Arabidopsis thaliana ACT (Agmatine coumaroyltransferase) [Q9FNP9]

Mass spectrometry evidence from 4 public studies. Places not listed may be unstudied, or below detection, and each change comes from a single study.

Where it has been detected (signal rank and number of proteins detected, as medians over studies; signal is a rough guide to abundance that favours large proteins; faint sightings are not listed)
whole plant — rank 4500 of 6500 (3 studies, 1400 to 7000)

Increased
nitrogen starvation vs control with nitrogen — Arabidopsis thaliana Col-0 plants — 2.9-fold (n=4)
nitrogen starvation vs control with nitrogen, in atg5 knockout — Arabidopsis thaliana plants — 3.3-fold (n=4)
nitrogen starvation vs control with nitrogen, in atg7 knockout — Arabidopsis thaliana plants — 2.1-fold (n=4)
nitrogen starvation vs control with nitrogen, in atg8 nine-gene mutant — Arabidopsis thaliana plants — 3-fold (n=4)

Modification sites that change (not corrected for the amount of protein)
K189 ubiquitination (K-ε-GG) (Q9FNP9): dexamethasone (10 µM, 6 h, VND7 induction) vs mock, in VND7-VP16-GR line — 10-day-old Arabidopsis thaliana seedlings — quantified only in VND7 DEX (n=4)
K234 ubiquitination (K-ε-GG) (Q9FNP9): dexamethasone (10 µM, 6 h, VND7 induction) vs mock, in VND7-VP16-GR line — 10-day-old Arabidopsis thaliana seedlings — 3.3-fold higher (n=4)
K239 ubiquitination (K-ε-GG) (Q9FNP9): dexamethasone (10 µM, 6 h, VND7 induction) vs mock, in VND7-VP16-GR line — 10-day-old Arabidopsis thaliana seedlings — 1.6-fold higher (n=4)
K334 ubiquitination (K-ε-GG) (Q9FNP9): dexamethasone (10 µM, 6 h, VND7 induction) vs mock, in VND7-VP16-GR line — 10-day-old Arabidopsis thaliana seedlings — 2-fold higher (n=4)
K354 ubiquitination (K-ε-GG) (Q9FNP9): dexamethasone (10 µM, 6 h, VND7 induction) vs mock, in VND7-VP16-GR line — 10-day-old Arabidopsis thaliana seedlings — 5.3-fold higher (n=4)
K373 ubiquitination (K-ε-GG) (Q9FNP9): dexamethasone (10 µM, 6 h, VND7 induction) vs mock, in VND7-VP16-GR line — 10-day-old Arabidopsis thaliana seedlings — 4.6-fold higher (n=4)